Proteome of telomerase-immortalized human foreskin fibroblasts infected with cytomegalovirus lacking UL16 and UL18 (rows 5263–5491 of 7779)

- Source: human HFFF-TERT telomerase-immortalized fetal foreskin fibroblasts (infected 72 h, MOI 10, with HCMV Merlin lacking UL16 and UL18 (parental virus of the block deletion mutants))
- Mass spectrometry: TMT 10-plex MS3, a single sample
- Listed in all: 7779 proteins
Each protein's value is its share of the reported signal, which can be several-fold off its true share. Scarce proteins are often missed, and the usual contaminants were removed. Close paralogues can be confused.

| rank | gene name | protein | matched species | abundance (ppm) |
| --- | --- | --- | --- | --- |
| 5263 | BAD | Bcl2-associated agonist of cell death | Homo sapiens | 30 |
| 5264 | NRBP2 | Nuclear receptor-binding protein 2 | Homo sapiens | 30 |
| 5265 | ELMOD2 | ELMO domain-containing protein 2 | Homo sapiens | 29 |
| 5266 | PYCR3 | Pyrroline-5-carboxylate reductase 3 | Homo sapiens | 29 |
| 5267 | NFIA | Nuclear factor 1 A-type | Homo sapiens | 29 |
| 5268 | MLLT11 | Protein AF1q | Homo sapiens | 29 |
| 5269 | RLF | Zinc finger protein Rlf | Homo sapiens | 29 |
| 5270 | WRAP53 | Telomerase Cajal body protein 1 | Homo sapiens | 29 |
| 5271 | TADA3 | Transcriptional adapter 3 | Homo sapiens | 29 |
| 5272 | OBI1 | ORC ubiquitin ligase 1 | Homo sapiens | 29 |
| 5273 | SSR3 | Translocon-associated protein subunit gamma | Homo sapiens | 29 |
| 5274 | THAP12 | 52 kDa repressor of the inhibitor of the protein kinase | Homo sapiens | 29 |
| 5275 | RSRC1 | Serine/Arginine-related protein 53 | Homo sapiens | 29 |
| 5276 | TMA16 | Translation machinery-associated protein 16 | Homo sapiens | 29 |
| 5277 | CDK4 | Cyclin-dependent kinase 4 | Homo sapiens | 29 |
| 5278 | NSMCE4A | Non-structural maintenance of chromosomes element 4 homolog A | Homo sapiens | 29 |
| 5279 | ELL2 | RNA polymerase II elongation factor ELL2 | Homo sapiens | 29 |
| 5280 | CD81 | CD81 antigen | Homo sapiens | 29 |
| 5281 | EAPP | E2F-associated phosphoprotein | Homo sapiens | 29 |
| 5282 | PDRG1 | p53 and DNA damage-regulated protein 1 | Homo sapiens | 29 |
| 5283 | H1-1 | Histone H1.1 | Homo sapiens | 29 |
| 5284 | ASCC1 | Activating signal cointegrator 1 complex subunit 1 | Homo sapiens | 29 |
| 5285 | GNAI3 | Guanine nucleotide-binding protein G(i) subunit alpha-3 | Homo sapiens | 29 |
| 5286 | BLOC1S4 | Biogenesis of lysosome-related organelles complex 1 subunit 4 | Homo sapiens | 29 |
| 5287 | DCUN1D3 | DCN1-like protein 3 | Homo sapiens | 29 |
| 5288 | PTPN9 | Tyrosine-protein phosphatase non-receptor type 9 | Homo sapiens | 29 |
| 5289 | FHIP1B | FHF complex subunit HOOK-interacting protein 1B | Homo sapiens | 29 |
| 5290 | KCTD5 | BTB/POZ domain-containing protein KCTD5 | Homo sapiens | 29 |
| 5291 | PREX1 | Phosphatidylinositol 3,4,5-trisphosphate-dependent Rac exchanger 1 protein | Homo sapiens | 29 |
| 5292 | GSKIP | GSK3B-interacting protein | Homo sapiens | 29 |
| 5293 | RAP2B | Ras-related protein Rap-2b | Homo sapiens | 29 |
| 5294 | GM2A | Ganglioside GM2 activator | Homo sapiens | 29 |
| 5295 | DPH1 | 2-(3-amino-3-carboxypropyl)histidine synthase subunit 1 | Homo sapiens | 29 |
| 5296 | TMX4 | Thioredoxin-related transmembrane protein 4 | Homo sapiens | 29 |
| 5297 | INTS8 | Integrator complex subunit 8 | Homo sapiens | 29 |
| 5298 | MIEN1 | Migration and invasion enhancer 1 | Homo sapiens | 29 |
| 5299 | AKAP11 | A-kinase anchor protein 11 | Homo sapiens | 29 |
| 5300 | SUOX | Sulfite oxidase, mitochondrial | Homo sapiens | 29 |
| 5301 | CCN3 | CCN family member 3 | Homo sapiens | 29 |
| 5302 | POLE4 | DNA polymerase epsilon subunit 4 | Homo sapiens | 29 |
| 5303 | GRB10 | Growth factor receptor-bound protein 10 | Homo sapiens | 29 |
| 5304 | STRIP2 | Striatin-interacting protein 2 | Homo sapiens | 29 |
| 5305 | MTSS1 | Protein MTSS 1 | Homo sapiens | 29 |
| 5306 | SRC | Proto-oncogene tyrosine-protein kinase Src | Homo sapiens | 29 |
| 5307 | GATB | Glutamyl-tRNA(Gln) amidotransferase subunit B, mitochondrial | Homo sapiens | 29 |
| 5308 | NACC1 | Nucleus accumbens-associated protein 1 | Homo sapiens | 29 |
| 5309 | AUH | Methylglutaconyl-CoA hydratase, mitochondrial | Homo sapiens | 29 |
| 5310 | TSC22D3 | TSC22 domain family protein 3 | Homo sapiens | 29 |
| 5311 | FIBP | Acidic fibroblast growth factor intracellular-binding protein | Homo sapiens | 29 |
| 5312 | IFT122 | Intraflagellar transport protein 122 homolog | Homo sapiens | 29 |
| 5313 | ACD | Adrenocortical dysplasia protein homolog | Homo sapiens | 29 |
| 5314 | TTI2 | TELO2-interacting protein 2 | Homo sapiens | 29 |
| 5315 | SPRYD4 | SPRY domain-containing protein 4 | Homo sapiens | 29 |
| 5316 | TCP11L1 | T-complex protein 11-like protein 1 | Homo sapiens | 29 |
| 5317 | NAGLU | Alpha-N-acetylglucosaminidase | Homo sapiens | 29 |
| 5318 | MED25 | Mediator of RNA polymerase II transcription subunit 25 | Homo sapiens | 29 |
| 5319 | PTPRG | Receptor-type tyrosine-protein phosphatase gamma | Homo sapiens | 29 |
| 5320 | BUD13 | BUD13 homolog | Homo sapiens | 29 |
| 5321 | C15orf40 | UPF0235 protein C15orf40 | Homo sapiens | 29 |
| 5322 | JUN | Transcription factor Jun | Homo sapiens | 29 |
| 5323 | ATG14 | Beclin 1-associated autophagy-related key regulator | Homo sapiens | 29 |
| 5324 | ELP5 | Elongator complex protein 5 | Homo sapiens | 29 |
| 5325 | ATG13 | Autophagy-related protein 13 | Homo sapiens | 28 |
| 5326 | ENOSF1 | Mitochondrial enolase superfamily member 1 | Homo sapiens | 28 |
| 5327 | OTUD1 | OTU domain-containing protein 1 | Homo sapiens | 28 |
| 5328 | CHMP6 | Charged multivesicular body protein 6 | Homo sapiens | 28 |
| 5329 | RALGAPA2 | Ral GTPase-activating protein subunit alpha-2 | Homo sapiens | 28 |
| 5330 | TECPR2 | Tectonin beta-propeller repeat-containing protein 2 | Homo sapiens | 28 |
| 5331 | BLZF1 | Golgin-45 | Homo sapiens | 28 |
| 5332 | MRNIP | MRN complex-interacting protein | Homo sapiens | 28 |
| 5333 | SNX15 | Sorting nexin-15 | Homo sapiens | 28 |
| 5334 | HDDC2 | 5'-deoxynucleotidase HDDC2 | Homo sapiens | 28 |
| 5335 | MGAT1 | Alpha-1,3-mannosyl-glycoprotein 2-beta-N-acetylglucosaminyltransferase | Homo sapiens | 28 |
| 5336 | TINF2 | TERF1-interacting nuclear factor 2 | Homo sapiens | 28 |
| 5337 | BUB1B | Mitotic checkpoint serine/threonine-protein kinase BUB1 beta | Homo sapiens | 28 |
| 5338 | DYRK1A | Dual specificity tyrosine-phosphorylation-regulated kinase 1A | Homo sapiens | 28 |
| 5339 | RAP1A | Ras-related protein Rap-1A | Homo sapiens | 28 |
| 5340 | LPIN2 | Phosphatidate phosphatase LPIN2 | Homo sapiens | 28 |
| 5341 | KIF23 | Kinesin-like protein KIF23 | Homo sapiens | 28 |
| 5342 | VMA12 | Vacuolar ATPase assembly protein VMA12 | Homo sapiens | 28 |
| 5343 | RUSC2 | AP-4 complex accessory subunit RUSC2 | Homo sapiens | 28 |
| 5344 | SPATA18 | Mitochondria-eating protein | Homo sapiens | 28 |
| 5345 | IGF1R | Insulin-like growth factor 1 receptor | Homo sapiens | 28 |
| 5346 | PARP12 | Protein mono-ADP-ribosyltransferase PARP12 | Homo sapiens | 28 |
| 5347 | FOXK2 | Forkhead box protein K2 | Homo sapiens | 28 |
| 5348 | TRAPPC14 | Trafficking protein particle complex subunit 14 | Homo sapiens | 28 |
| 5349 | MYO19 | Unconventional myosin-XIX | Homo sapiens | 28 |
| 5350 | TBC1D20 | TBC1 domain family member 20 | Homo sapiens | 28 |
| 5351 | NCS1 | Neuronal calcium sensor 1 | Homo sapiens | 28 |
| 5352 | TRAPPC2L | Trafficking protein particle complex subunit 2-like protein | Homo sapiens | 28 |
| 5353 | LYRM1 | LYR motif-containing protein 1 | Homo sapiens | 28 |
| 5354 | NSD3 | Histone-lysine N-methyltransferase NSD3 | Homo sapiens | 28 |
| 5355 | URB2 | Unhealthy ribosome biogenesis protein 2 homolog | Homo sapiens | 28 |
| 5356 | SPPL2B | Signal peptide peptidase-like 2B | Homo sapiens | 28 |
| 5357 | TMED8 | Protein TMED8 | Homo sapiens | 28 |
| 5358 | ACSL6 | Long-chain-fatty-acid--CoA ligase 6 | Homo sapiens | 28 |
| 5359 | TIMM10B | Mitochondrial import inner membrane translocase subunit Tim10 B | Homo sapiens | 28 |
| 5360 | FNTB | Protein farnesyltransferase subunit beta | Homo sapiens | 28 |
| 5361 | SLC39A7 | Zinc transporter SLC39A7 | Homo sapiens | 28 |
| 5362 | ZBTB14 | Zinc finger and BTB domain-containing protein 14 | Homo sapiens | 28 |
| 5363 | MLST8 | Target of rapamycin complex subunit LST8 | Homo sapiens | 28 |
| 5364 | PARD6B | Partitioning defective 6 homolog beta | Homo sapiens | 28 |
| 5365 | CYP2U1 | Cytochrome P450 2U1 | Homo sapiens | 28 |
| 5366 | NANP | N-acylneuraminate-9-phosphatase | Homo sapiens | 28 |
| 5367 | GFER | FAD-linked sulfhydryl oxidase ALR | Homo sapiens | 28 |
| 5368 | ADISSP | Adipose-secreted signaling protein | Homo sapiens | 28 |
| 5369 | AP1AR | AP-1 complex-associated regulatory protein | Homo sapiens | 28 |
| 5370 | UFM1 | Ubiquitin-fold modifier 1 | Homo sapiens | 28 |
| 5371 | CDKN1B | Cyclin-dependent kinase inhibitor 1B | Homo sapiens | 28 |
| 5372 | SLC25A10 | Mitochondrial dicarboxylate carrier | Homo sapiens | 28 |
| 5373 | CERS2 | Ceramide synthase 2 | Homo sapiens | 28 |
| 5374 | RASSF3 | Ras association domain-containing protein 3 | Homo sapiens | 28 |
| 5375 | MAP4K2 | Mitogen-activated protein kinase kinase kinase kinase 2 | Homo sapiens | 28 |
| 5376 | KLHL11 | Kelch-like protein 11 | Homo sapiens | 28 |
| 5377 | RENBP | N-acylglucosamine 2-epimerase | Homo sapiens | 28 |
| 5378 | LIFR | Leukemia inhibitory factor receptor | Homo sapiens | 28 |
| 5379 | H2AZ1 | Histone H2A.Z | Homo sapiens | 28 |
| 5380 | HIRA | Protein HIRA | Homo sapiens | 28 |
| 5381 | FAM234B | Protein FAM234B | Homo sapiens | 28 |
| 5382 | RTTN | Rotatin | Homo sapiens | 28 |
| 5383 | SHKBP1 | SH3KBP1-binding protein 1 | Homo sapiens | 28 |
| 5384 | AP1S2 | AP-1 complex subunit sigma-2 | Homo sapiens | 28 |
| 5385 | CYLD | Ubiquitin carboxyl-terminal hydrolase CYLD | Homo sapiens | 28 |
| 5386 | CYBA | Cytochrome b-245 light chain | Homo sapiens | 28 |
| 5387 | GRAMD1A | Protein Aster-A | Homo sapiens | 28 |
| 5388 | TMCC1 | Transmembrane and coiled-coil domains protein 1 | Homo sapiens | 28 |
| 5389 | GPS2 | G protein pathway suppressor 2 | Homo sapiens | 28 |
| 5390 | CLEC11A | C-type lectin domain family 11 member A | Homo sapiens | 28 |
| 5391 | NUDT12 | NAD-capped RNA hydrolase NUDT12 | Homo sapiens | 28 |
| 5392 | EWSR1 | RNA-binding protein EWS | Homo sapiens | 27 |
| 5393 | WDR41 | WD repeat-containing protein 41 | Homo sapiens | 27 |
| 5394 | ATG4B | Cysteine protease ATG4B | Homo sapiens | 27 |
| 5395 | RPS6KC1 | Ribosomal protein S6 kinase delta-1 | Homo sapiens | 27 |
| 5396 | EXOSC4 | Exosome complex component RRP41 | Homo sapiens | 27 |
| 5397 | UL111A | Viral interleukin-10 homolog | Human cytomegalovirus | 27 |
| 5398 | NOL9 | Polynucleotide 5'-hydroxyl-kinase NOL9 | Homo sapiens | 27 |
| 5399 | EI24 | Etoposide-induced protein 2.4 homolog | Homo sapiens | 27 |
| 5400 | ABT1 | Activator of basal transcription 1 | Homo sapiens | 27 |
| 5401 | TMEM168 | Transmembrane protein 168 | Homo sapiens | 27 |
| 5402 | ARL8A | ADP-ribosylation factor-like protein 8A | Homo sapiens | 27 |
| 5403 | ZC3H8 | Zinc finger CCCH domain-containing protein 8 | Homo sapiens | 27 |
| 5404 | C14orf93 | Uncharacterized protein C14orf93 | Homo sapiens | 27 |
| 5405 | KYAT1 | Kynurenine--oxoglutarate transaminase 1 | Homo sapiens | 27 |
| 5406 | VAMP3 | Vesicle-associated membrane protein 3 | Homo sapiens | 27 |
| 5407 | TFE3 | Transcription factor E3 | Homo sapiens | 27 |
| 5408 | PEX1 | Peroxisomal ATPase PEX1 | Homo sapiens | 27 |
| 5409 | KRIT1 | Krev interaction trapped protein 1 | Homo sapiens | 27 |
| 5410 | ZBTB8OS | Protein archease | Homo sapiens | 27 |
| 5411 | GPX4 | Phospholipid hydroperoxide glutathione peroxidase GPX4 | Homo sapiens | 27 |
| 5412 | ATG12 | Ubiquitin-like protein ATG12 | Homo sapiens | 27 |
| 5413 | SEC22A | Vesicle-trafficking protein SEC22a | Homo sapiens | 27 |
| 5414 | RAB12 | Ras-related protein Rab-12 | Homo sapiens | 27 |
| 5415 | LYRM7 | Complex III assembly factor LYRM7 | Homo sapiens | 27 |
| 5416 | TMEM245 | Transmembrane protein 245 | Homo sapiens | 27 |
| 5417 | VPS72 | Vacuolar protein sorting-associated protein 72 homolog | Homo sapiens | 27 |
| 5418 | AMDHD2 | N-acetylglucosamine-6-phosphate deacetylase | Homo sapiens | 27 |
| 5419 | HMCES | Abasic site processing protein HMCES | Homo sapiens | 27 |
| 5420 | ZWILCH | Protein zwilch homolog | Homo sapiens | 27 |
| 5421 | MARCHF5 | E3 ubiquitin-protein ligase MARCHF5 | Homo sapiens | 27 |
| 5422 | NT5C3B | 7-methylguanosine phosphate-specific 5'-nucleotidase | Homo sapiens | 27 |
| 5423 | IPO8 | Importin-8 | Homo sapiens | 27 |
| 5424 | LPCAT3 | Lysophospholipid acyltransferase 5 | Homo sapiens | 27 |
| 5425 | ZNF574 | Zinc finger protein 574 | Homo sapiens | 27 |
| 5426 | MGAT2 | Alpha-1,6-mannosyl-glycoprotein 2-beta-N-acetylglucosaminyltransferase | Homo sapiens | 27 |
| 5427 | RAMAC | RNA guanine-N7 methyltransferase activating subunit | Homo sapiens | 27 |
| 5428 | SLC16A1 | Monocarboxylate transporter 1 | Homo sapiens | 27 |
| 5429 | TECPR1 | Tectonin beta-propeller repeat-containing protein 1 | Homo sapiens | 27 |
| 5430 | TNFAIP2 | Tumor necrosis factor alpha-induced protein 2 | Homo sapiens | 27 |
| 5431 | AGO1 | Protein argonaute-1 | Homo sapiens | 27 |
| 5432 | CHURC1 | Protein Churchill | Homo sapiens | 27 |
| 5433 | RNF41 | E3 ubiquitin-protein ligase NRDP1 | Homo sapiens | 27 |
| 5434 | VMA22 | Vacuolar ATPase assembly protein VMA22 | Homo sapiens | 27 |
| 5435 | PUS7L | Pseudouridylate synthase PUS7L | Homo sapiens | 27 |
| 5436 | GNPTG | N-acetylglucosamine-1-phosphotransferase subunit gamma | Homo sapiens | 27 |
| 5437 | KCTD21 | BTB/POZ domain-containing protein KCTD21 | Homo sapiens | 27 |
| 5438 | DGLUCY | D-glutamate cyclase, mitochondrial | Homo sapiens | 27 |
| 5439 | GCAT | 2-amino-3-ketobutyrate coenzyme A ligase, mitochondrial | Homo sapiens | 27 |
| 5440 | TUFT1 | Tuftelin | Homo sapiens | 27 |
| 5441 | ZNF277 | Zinc finger protein 277 | Homo sapiens | 27 |
| 5442 | GSTZ1 | Maleylacetoacetate isomerase | Homo sapiens | 27 |
| 5443 | JAGN1 | Protein jagunal homolog 1 | Homo sapiens | 27 |
| 5444 | DYNC2H1 | Cytoplasmic dynein 2 heavy chain 1 | Homo sapiens | 27 |
| 5445 | AZI2 | 5-azacytidine-induced protein 2 | Homo sapiens | 27 |
| 5446 | SEC61B | Protein transport protein Sec61 subunit beta | Homo sapiens | 27 |
| 5447 | POLR1F | DNA-directed RNA polymerase I subunit RPA43 | Homo sapiens | 27 |
| 5448 | YRDC | Threonylcarbamoyl-AMP synthase | Homo sapiens | 27 |
| 5449 | PDZD8 | PDZ domain-containing protein 8 | Homo sapiens | 27 |
| 5450 | SPRYD3 | SPRY domain-containing protein 3 | Homo sapiens | 27 |
| 5451 | TRABD | TraB domain-containing protein | Homo sapiens | 27 |
| 5452 | VKORC1L1 | Vitamin K epoxide reductase complex subunit 1-like protein 1 | Homo sapiens | 27 |
| 5453 | UQCC1 | Ubiquinol-cytochrome c reductase complex assembly factor 1 | Homo sapiens | 27 |
| 5454 | CIZ1 | Cip1-interacting zinc finger protein | Homo sapiens | 27 |
| 5455 | INTS10 | Integrator complex subunit 10 | Homo sapiens | 27 |
| 5456 | ADARB1 | Double-stranded RNA-specific editase 1 | Homo sapiens | 27 |
| 5457 | FNTA | Protein farnesyltransferase/geranylgeranyltransferase type-1 subunit alpha | Homo sapiens | 27 |
| 5458 | DGCR8 | Microprocessor complex subunit DGCR8 | Homo sapiens | 27 |
| 5459 | ANK3 | Ankyrin-3 | Homo sapiens | 27 |
| 5460 | TSPAN31 | Tetraspanin-31 | Homo sapiens | 27 |
| 5461 | RAB6C | Ras-related protein Rab-6C | Homo sapiens | 27 |
| 5462 | POLR2H | DNA-directed RNA polymerases I, II, and III subunit RPABC3 | Homo sapiens | 27 |
| 5463 | C11orf54 | Ester hydrolase C11orf54 | Homo sapiens | 26 |
| 5464 | TMEM120A | Transmembrane protein 120A | Homo sapiens | 26 |
| 5465 | LSM8 | U6 snRNA-associated Sm-like protein LSm8 | Homo sapiens | 26 |
| 5466 | NQO2 | Ribosyldihydronicotinamide dehydrogenase [quinone] | Homo sapiens | 26 |
| 5467 | ABCD1 | ATP-binding cassette sub-family D member 1 | Homo sapiens | 26 |
| 5468 | WASHC3 | WASH complex subunit 3 | Homo sapiens | 26 |
| 5469 | GHDC | GH3 domain-containing protein | Homo sapiens | 26 |
| 5470 | NLRX1 | NLR family member X1 | Homo sapiens | 26 |
| 5471 | HTRA2 | Serine protease HTRA2, mitochondrial | Homo sapiens | 26 |
| 5472 | GNB1 | Guanine nucleotide-binding protein G(I)/G(S)/G(T) subunit beta-1 | Homo sapiens | 26 |
| 5473 | WDR89 | WD repeat-containing protein 89 | Homo sapiens | 26 |
| 5474 | PLPP3 | Phospholipid phosphatase 3 | Homo sapiens | 26 |
| 5475 | TARS3 | Threonine--tRNA ligase 2, cytoplasmic | Homo sapiens | 26 |
| 5476 | ACSS3 | Acyl-CoA synthetase short-chain family member 3, mitochondrial | Homo sapiens | 26 |
| 5477 | SRXN1 | Sulfiredoxin-1 | Homo sapiens | 26 |
| 5478 | UBA7 | Ubiquitin-like modifier-activating enzyme 7 | Homo sapiens | 26 |
| 5479 | WDR7 | WD repeat-containing protein 7 | Homo sapiens | 26 |
| 5480 | SLC17A5 | Sialin | Homo sapiens | 26 |
| 5481 | MCUB | Calcium uniporter regulatory subunit MCUb, mitochondrial | Homo sapiens | 26 |
| 5482 | FOXP1 | Forkhead box protein P1 | Homo sapiens | 26 |
| 5483 | MRPL18 | Large ribosomal subunit protein uL18m | Homo sapiens | 26 |
| 5484 | NCOA4 | Nuclear receptor coactivator 4 | Homo sapiens | 26 |
| 5485 | GTPBP8 | GTP-binding protein 8 | Homo sapiens | 26 |
| 5486 | PHC3 | Polyhomeotic-like protein 3 | Homo sapiens | 26 |
| 5487 | DCP1B | mRNA-decapping enzyme 1B | Homo sapiens | 26 |
| 5488 | LAMA4 | Laminin subunit alpha-4 | Homo sapiens | 26 |
| 5489 | TRAM1 | Translocating chain-associated membrane protein 1 | Homo sapiens | 26 |
| 5490 | TTC21B | Tetratricopeptide repeat protein 21B | Homo sapiens | 26 |
| 5491 | MSRB3 | Methionine-R-sulfoxide reductase B3 | Homo sapiens | 26 |